Oryza sativa Mevalonate kinase (LOC_Os10g18220)

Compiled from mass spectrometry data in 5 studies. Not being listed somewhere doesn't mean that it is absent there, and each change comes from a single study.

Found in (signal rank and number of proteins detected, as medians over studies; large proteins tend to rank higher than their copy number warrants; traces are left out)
- leaf (Oryza sativa with Magnaporthe oryzae): no. 1400 of 2300 (1 study)
- leaf: no. 1700 of 2900 (3 studies, 720 to 3600)
- shoot: no. 2900 of 4300 (1 study)

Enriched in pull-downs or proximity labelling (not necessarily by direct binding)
- pull-down from GPX1-overexpressing line vs wild type, in pull-downs from native extracts of 2-week-old rice seedlings: 4.6x (n=3)